**DNA-directed RNA polymerase II subunit RPB7, putative (PF3D7_1027400), Plasmodium falciparum**

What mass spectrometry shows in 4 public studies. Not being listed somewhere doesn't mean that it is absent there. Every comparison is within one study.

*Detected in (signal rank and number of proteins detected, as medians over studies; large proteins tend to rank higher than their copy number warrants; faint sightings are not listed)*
* asexual blood stage (Plasmodium falciparum with Homo sapiens)  rank 870 of 5900 (1 study)
* gametocytes  rank 1700 of 4300 (1 study)
* cultured cells  rank 1600 of 3800 (2 studies, 1300 to 1900)
* cultured cells (Plasmodium falciparum with Homo sapiens)  rank 1800 of 2600 (1 study)